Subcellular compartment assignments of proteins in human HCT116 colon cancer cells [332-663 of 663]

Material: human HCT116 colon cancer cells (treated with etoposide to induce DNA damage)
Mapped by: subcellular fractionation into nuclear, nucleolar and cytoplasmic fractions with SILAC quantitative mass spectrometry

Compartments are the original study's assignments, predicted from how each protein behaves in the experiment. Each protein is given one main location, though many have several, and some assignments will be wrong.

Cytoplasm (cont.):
TBCA Tubulin-specific chaperone A
TCP1 T-complex protein 1 subunit alpha
TFRC Transferrin receptor protein 1 | UniProt's location: cell membrane and melanosome
TICAM2/TMED7 TIR domain-containing adapter molecule 2
TMED10 Transmembrane emp24 domain-containing protein 10
TMED9 Transmembrane emp24 domain-containing protein 9 | UniProt's location: endoplasmic reticulum and Golgi
TMX1 Thioredoxin-related transmembrane protein 1 | UniProt's location: endoplasmic reticulum and mitochondrion
TOMM22 Mitochondrial import receptor subunit TOM22 homolog | UniProt's location: mitochondrion
TOMM34 Mitochondrial import receptor subunit TOM34
TOMM40 Mitochondrial import receptor subunit TOM40 homolog | UniProt's location: mitochondrion
TPM3 Tropomyosin alpha-3 chain
TPP1 Tripeptidyl-peptidase 1 | UniProt's location: lysosome and melanosome
TPP2 Tripeptidyl-peptidase 2
TPT1 Translationally-controlled tumor protein
TRIP10 Cdc42-interacting protein 4
TUBB Tubulin beta chain
TUBB3 Tubulin beta-3 chain
TUBB4B Tubulin beta-4B chain
TUFM Elongation factor Tu, mitochondrial | UniProt's location: mitochondrion
TXNDC5 Thioredoxin domain-containing protein 5 | UniProt's location: endoplasmic reticulum
TXNL1 Thioredoxin-like protein 1
UGGT1 UDP-glucose:glycoprotein glucosyltransferase 1 | UniProt's location: endoplasmic reticulum
UPF1 Regulator of nonsense transcripts 1
UQCRC1 Cytochrome b-c1 complex subunit 1, mitochondrial | UniProt's location: mitochondrion
UQCRC2 Cytochrome b-c1 complex subunit 2, mitochondrial | UniProt's location: mitochondrion
USO1 General vesicular transport factor p115
USP5 Ubiquitin carboxyl-terminal hydrolase 5
UTP15 U3 small nucleolar RNA-associated protein 15 homolog | UniProt's location: nucleus and nucleolus
VBP1 Prefoldin subunit 3
VCL Vinculin
VDAC1 Non-selective voltage-gated ion channel VDAC1 | UniProt's location: mitochondrion and cell membrane
VDAC3 Non-selective voltage-gated ion channel VDAC3 | UniProt's location: mitochondrion and membrane
VPS26A Vacuolar protein sorting-associated protein 26A
VPS35 Vacuolar protein sorting-associated protein 35
WARS1 Tryptophan--tRNA ligase, cytoplasmic
XPNPEP1 Xaa-Pro aminopeptidase 1
YARS1 Tyrosine--tRNA ligase, cytoplasmic
YBX3 Y-box-binding protein 3
YWHAH 14-3-3 protein eta
YWHAZ 14-3-3 protein zeta/delta

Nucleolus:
DDX21 Nucleolar RNA helicase 2
DDX24 ATP-dependent RNA helicase DDX24
DDX47 Probable ATP-dependent RNA helicase DDX47
DDX54 ATP-dependent RNA helicase DDX54
DDX56 Probable ATP-dependent RNA helicase DDX56
DKC1 H/ACA ribonucleoprotein complex subunit DKC1
EMG1 Ribosomal RNA small subunit methyltransferase NEP1
EXOSC1 Exosome complex component CSL4
EXOSC10 Exosome complex component 10
EXOSC4 Exosome complex component RRP41
EXOSC5 Exosome complex component RRP46
GEMIN4 Gem-associated protein 4
ILF2 Interleukin enhancer-binding factor 2
IMP3 U3 small nucleolar ribonucleoprotein protein IMP3
IMP4 U3 small nucleolar ribonucleoprotein protein IMP4
KRR1 KRR1 small subunit processome component homolog
LYAR Cell growth-regulating nucleolar protein
MPHOSPH10 U3 small nucleolar ribonucleoprotein protein MPP10
MYBBP1A Myb-binding protein 1A
NCL Nucleolin
NHP2 H/ACA ribonucleoprotein complex subunit 2
NIFK MKI67 FHA domain-interacting nucleolar phosphoprotein
NOL6 Nucleolar protein 6
NOLC1 Nucleolar and coiled-body phosphoprotein 1
NOP10 H/ACA ribonucleoprotein complex subunit 3
NOP14 Nucleolar protein 14
NOP2 28S rRNA (cytosine(4447)-C(5))-methyltransferase
NOP56 Nucleolar protein 56
NOP58 Nucleolar protein 58
NPM1 Nucleophosmin
NSUN2 RNA cytosine C(5)-methyltransferase NSUN2
PARP1 Poly [ADP-ribose] polymerase 1
PES1 Pescadillo homolog
POLR1A DNA-directed RNA polymerase I subunit RPA1
POLR1C DNA-directed RNA polymerases I and III subunit RPAC1
POLR1E DNA-directed RNA polymerase I subunit RPA49
POP1 Ribonucleases P/MRP protein subunit POP1
PTBP1 Polypyrimidine tract-binding protein 1
RCL1 RNA 3'-terminal phosphate cyclase-like protein
RPL11 Large ribosomal subunit protein uL5
RPL3 Large ribosomal subunit protein uL3
RPL35 Large ribosomal subunit protein uL29 | UniProt's location: cytoplasm
RPL36 Large ribosomal subunit protein eL36 | UniProt's location: cytoplasm and cytosol
RPP30 Ribonuclease P protein subunit p30
RPS19 Small ribosomal subunit protein eS19
RPS7 Small ribosomal subunit protein eS7
RRP1 Ribosomal RNA processing protein 1 homolog A
RRP9 U3 small nucleolar RNA-interacting protein 2
SDAD1 Protein SDA1 homolog
SRP68 Signal recognition particle subunit SRP68
TBL3 Transducin beta-like protein 3
UBTF Nucleolar transcription factor 1
URB1 Nucleolar pre-ribosomal-associated protein 1
UTP14A U3 small nucleolar RNA-associated protein 14 homolog A
UTP18 U3 small nucleolar RNA-associated protein 18 homolog
UTP3 Something about silencing protein 10
UTP4 U3 small nucleolar RNA-associated protein 4 homolog
WDR36 WD repeat-containing protein 36
XRN2 5'-3' exoribonuclease 2

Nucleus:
AATF Protein AATF
ACTN4 Alpha-actinin-4
ADRM1 Proteasomal ubiquitin receptor ADRM1
AHNAK Neuroblast differentiation-associated protein AHNAK
ANP32A Acidic leucine-rich nuclear phosphoprotein 32 family member A
ANP32E Acidic leucine-rich nuclear phosphoprotein 32 family member E
ANXA11 Annexin A11
APEX1 DNA repair nuclease/redox regulator APEX1
ATXN10 Ataxin-10 | UniProt's location: cytoplasm and perinuclear region
BCCIP BRCA2 and CDKN1A-interacting protein
BCLAF1 Bcl-2-associated transcription factor 1
BLMH Bleomycin hydrolase | UniProt's location: cytoplasm and cytoplasmic granule
BMS1 Ribosome biogenesis protein BMS1 homolog
BOP1 Ribosome biogenesis protein BOP1
CAND1 Cullin-associated NEDD8-dissociated protein 1
CBX1 Chromobox protein homolog 1
CBX3 Chromobox protein homolog 3
CCAR2 Cell cycle and apoptosis regulator protein 2
CEBPZ CCAAT/enhancer-binding protein zeta
CFL1 Cofilin-1
CHD4 Chromodomain-helicase-DNA-binding protein 4
CHD5 Chromodomain-helicase-DNA-binding protein 5
CLIC1 Chloride intracellular channel protein 1
CPSF6 Cleavage and polyadenylation specificity factor subunit 6
CSE1L Exportin-2
DDX17 Probable ATP-dependent RNA helicase DDX17
DDX19A/DDX25 ATP-dependent RNA helicase DDX19A
DDX23 Probable ATP-dependent RNA helicase DDX23
DDX39A ATP-dependent RNA helicase DDX39A
DDX3X/DDX3Y ATP-dependent RNA helicase DDX3X
DDX5 Probable ATP-dependent RNA helicase DDX5
DDX50 ATP-dependent RNA helicase DDX50
DHX15 ATP-dependent RNA helicase DHX15
DHX9 ATP-dependent RNA helicase A
DNPH1 5-hydroxymethyl-dUMP N-hydrolase
ECPAS Proteasome adapter and scaffold protein ECM29
EDF1 Endothelial differentiation-related factor 1
EEF1E1 Eukaryotic translation elongation factor 1 epsilon-1
EFTUD2 116 kDa U5 small nuclear ribonucleoprotein component
EIF3K Eukaryotic translation initiation factor 3 subunit K
EIF5A/EIF5AL1/EIF5A2 Eukaryotic translation initiation factor 5A-1
EIF6 Eukaryotic translation initiation factor 6
EMD Emerin
ENO1 Alpha-enolase
EXOSC2 Exosome complex component RRP4
EXOSC3 Exosome complex component RRP40
FBL rRNA 2'-O-methyltransferase fibrillarin
FEN1 Flap endonuclease 1
FUS RNA-binding protein FUS
G3BP1 Ras GTPase-activating protein-binding protein 1
GEMIN5 Gem-associated protein 5
GNL2 Nucleolar GTP-binding protein 2
GTF2F1 General transcription factor IIF subunit 1
GTF2F2 General transcription factor IIF subunit 2
GTPBP4 GTP-binding protein 4
H2AZ1/H2AZ2 Histone H2A.Z
H3-7 Histone H3-7
HDAC2 Histone deacetylase 2
HEL-S-103 Epididymis secretory protein Li 103
HINT1 Adenosine 5'-monophosphoramidase HINT1
HMGA1 High mobility group protein HMG-I/HMG-Y
HMGB1 High mobility group protein B1
HMGB2 High mobility group protein B2
HMGB3 High mobility group protein B3
HNRNPA0 Heterogeneous nuclear ribonucleoprotein A0
HNRNPA1 Heterogeneous nuclear ribonucleoprotein A1
HNRNPA2B1 Heterogeneous nuclear ribonucleoproteins A2/B1
HNRNPAB Heterogeneous nuclear ribonucleoprotein A/B
HNRNPC Heterogeneous nuclear ribonucleoproteins C1/C2
HNRNPD Heterogeneous nuclear ribonucleoprotein D0
HNRNPF Heterogeneous nuclear ribonucleoprotein F
HNRNPH1 Heterogeneous nuclear ribonucleoprotein H
HNRNPH3 Heterogeneous nuclear ribonucleoprotein H3
HNRNPK Heterogeneous nuclear ribonucleoprotein K
HNRNPL Heterogeneous nuclear ribonucleoprotein L
HNRNPM Heterogeneous nuclear ribonucleoprotein M
HNRNPR Heterogeneous nuclear ribonucleoprotein R
HNRNPUL2 Heterogeneous nuclear ribonucleoprotein U-like protein 2
HP1BP3 Heterochromatin protein 1-binding protein 3
HSP90B1 Endoplasmin | UniProt's location: endoplasmic reticulum and sarcoplasmic reticulum lumen
HSPA4L Heat shock 70 kDa protein 4L
HSPA5 Endoplasmic reticulum chaperone BiP | UniProt's location: endoplasmic reticulum and melanosome
HUWE1 E3 ubiquitin-protein ligase HUWE1
ILF3 Interleukin enhancer-binding factor 3
IPO4 Importin-4
IPO5 Importin-5
IPO7 Importin-7
KHDRBS1 KH domain-containing, RNA-binding, signal transduction-associated protein 1
KIF5B Kinesin-1 heavy chain | UniProt's location: cytoplasm and cytoskeleton
KPNA2 Importin subunit alpha-1
KPNB1 Importin subunit beta-1
LGALS3 Galectin-3
LMNB1 Lamin-B1
LMNB2 Lamin-B2
LRPPRC Leucine-rich PPR motif-containing protein, mitochondrial
LSM2 U6 snRNA-associated Sm-like protein LSm2
LSM3 U6 snRNA-associated Sm-like protein LSm3
LSM8 U6 snRNA-associated Sm-like protein LSm8
MACROH2A1 Core histone macro-H2A.1
MAGOHB/MAGOH Protein mago nashi homolog 2
MATR3 Matrin-3
MCM2 DNA replication licensing factor MCM2
MCM3 DNA replication licensing factor MCM3
MCM4 DNA replication licensing factor MCM4
MCM5 DNA replication licensing factor MCM5
MCM6 DNA replication licensing factor MCM6
MCM7 DNA replication licensing factor MCM7
MDN1 Midasin
MOB1B/MOB1A MOB kinase activator 1B
MVP Major vault protein
MYH9 Myosin-9 | UniProt's location: cytoplasm and cytoskeleton
MYO6 Unconventional myosin-VI
MYOF Myoferlin
NAA15 N-alpha-acetyltransferase 15, NatA auxiliary subunit
NASP Nuclear autoantigenic sperm protein
NAT10 RNA cytidine acetyltransferase
NCAPD2 Condensin complex subunit 1
NCAPD3 Condensin-2 complex subunit D3
NCBP1 Nuclear cap-binding protein subunit 1
NEDD8 Ubiquitin-like protein NEDD8
NKRF NF-kappa-B-repressing factor
NME1 Nucleoside diphosphate kinase A
NME2 Nucleoside diphosphate kinase B
NOC2L Nucleolar complex protein 2 homolog
NOC3L Nucleolar complex protein 3 homolog
NONO Non-POU domain-containing octamer-binding protein
NPLOC4 Nuclear protein localization protein 4 homolog
NSA2 Ribosome biogenesis protein NSA2 homolog
NUDT21 Cleavage and polyadenylation specificity factor subunit 5
NUMA1 Nuclear mitotic apparatus protein 1
NUP133 Nuclear pore complex protein Nup133
NUP160 Nuclear pore complex protein Nup160
NUP205 Nuclear pore complex protein Nup205
NUP98 Nuclear pore complex protein Nup98-Nup96
NUTF2 Nuclear transport factor 2
NVL Nuclear valosin-containing protein-like
PA2G4 Proliferation-associated protein 2G4
PARK7 Parkinson disease protein 7
PCBP1 Poly(rC)-binding protein 1
PCBP2 Poly(rC)-binding protein 2
PDCD11 Protein RRP5 homolog
PDS5B Sister chromatid cohesion protein PDS5 homolog B
PFDN5 Prefoldin subunit 5
PHB2 Prohibitin-2
POLR2H DNA-directed RNA polymerases I, II, and III subunit RPABC3
PPIA Peptidyl-prolyl cis-trans isomerase A
PPP2CA/PPP2CB Serine/threonine-protein phosphatase 2A catalytic subunit alpha isoform
PPP2R1A Serine/threonine-protein phosphatase 2A 65 kDa regulatory subunit A alpha isoform
PPP5C Serine/threonine-protein phosphatase 5
PRPF6 Pre-mRNA-processing factor 6
PRPF8 Pre-mRNA-processing-splicing factor 8
PSMA1 Proteasome subunit alpha type-1
PSMA3 Proteasome subunit alpha type-3
PSMA4 Proteasome subunit alpha type-4
PSMB4 Proteasome subunit beta type-4
PSMC3 26S proteasome regulatory subunit 6A
PSMC5 26S proteasome regulatory subunit 8
PSMC6 26S proteasome regulatory subunit 10B
PSPC1 Paraspeckle component 1
PTGES3 Prostaglandin E synthase 3 | UniProt's location: cytoplasm
PTMA Prothymosin alpha
RAB14 Ras-related protein Rab-14 | UniProt's location: recycling endosome and early endosome membrane
RAD23B UV excision repair protein RAD23 homolog B
RAN GTP-binding nuclear protein Ran
RANBP1 Ran-specific GTPase-activating protein
RANBP2 E3 SUMO-protein ligase RanBP2
RBBP4 Histone-binding protein RBBP4
RBM14 RNA-binding protein 14
RBM39 RNA-binding protein 39
RBM8A RNA-binding protein 8A
RBMX/RBMXL1 RNA-binding motif protein, X chromosome
RCC1 Regulator of chromosome condensation
RFC5 Replication factor C subunit 5
RPA1 Replication protein A 70 kDa DNA-binding subunit
RPS27A Ubiquitin-ribosomal protein eS31 fusion protein
RPS6 Small ribosomal subunit protein eS6
RPSA Small ribosomal subunit protein uS2
RRP1B Ribosomal RNA processing protein 1 homolog B
RUVBL1 RuvB-like 1
RUVBL2 RuvB-like 2
S100A11 Protein S100-A11
S100A6 Protein S100-A6
SAP18 Histone deacetylase complex subunit SAP18
SEPTIN2 Septin-2
SEPTIN7 Septin-7
SET Protein SET
SF3A3 Splicing factor 3A subunit 3
SF3B1 Splicing factor 3B subunit 1
SF3B2 Splicing factor 3B subunit 2
SF3B3 Splicing factor 3B subunit 3
SF3B5 Splicing factor 3B subunit 5
SMARCA5 SWI/SNF-related matrix-associated actin-dependent regulator of chromatin subfamily A member 5
SMARCC1 SWI/SNF complex subunit SMARCC1
SMC1A Structural maintenance of chromosomes protein 1A
SND1 Staphylococcal nuclease domain-containing protein 1
SNRNP200 U5 small nuclear ribonucleoprotein 200 kDa helicase
SNRNP70 U1 small nuclear ribonucleoprotein 70 kDa
SNRPA1 U2 small nuclear ribonucleoprotein A'
SNRPB2 U2 small nuclear ribonucleoprotein B''
SNRPD2 Small nuclear ribonucleoprotein Sm D2
SNRPE Small nuclear ribonucleoprotein E
SNRPF Small nuclear ribonucleoprotein F
SOD1 Superoxide dismutase [Cu-Zn]
SP100 Nuclear autoantigen Sp-100
SRSF2 Serine/arginine-rich splicing factor 2
SRSF4 Serine/arginine-rich splicing factor 4
SRSF7 Serine/arginine-rich splicing factor 7
STAG2 Cohesin subunit SA-2
STAT1 Signal transducer and activator of transcription 1-alpha/beta
STIP1 Stress-induced-phosphoprotein 1
STRBP Spermatid perinuclear RNA-binding protein | UniProt's location: cytoplasm
SUB1 Activated RNA polymerase II transcriptional coactivator p15
SYNCRIP Heterogeneous nuclear ribonucleoprotein Q
TAGLN2 Transgelin-2
TARDBP TAR DNA-binding protein 43
THRAP3 Thyroid hormone receptor-associated protein 3
TIMM50 Mitochondrial import inner membrane translocase subunit TIM50
TMPO Lamina-associated polypeptide 2, isoforms beta/gamma
TNPO1 Transportin-1
TPR Nucleoprotein TPR
TRIM28 Transcription intermediary factor 1-beta
TSN Translin
U2AF1/U2AF1L4 Splicing factor U2AF 35 kDa subunit
UBE2N/UBE2NL Ubiquitin-conjugating enzyme E2 N
UBE2V1 Ubiquitin-conjugating enzyme E2 variant 1
UTP11 Probable U3 small nucleolar RNA-associated protein 11
VCP Transitional endoplasmic reticulum ATPase
WDR3 WD repeat-containing protein 3
XPO1 Exportin-1
XRCC5 X-ray repair cross-complementing protein 5
XRCC6 X-ray repair cross-complementing protein 6
YBX1 Y-box-binding protein 1
YWHAB 14-3-3 protein beta/alpha | UniProt's location: cytoplasm and melanosome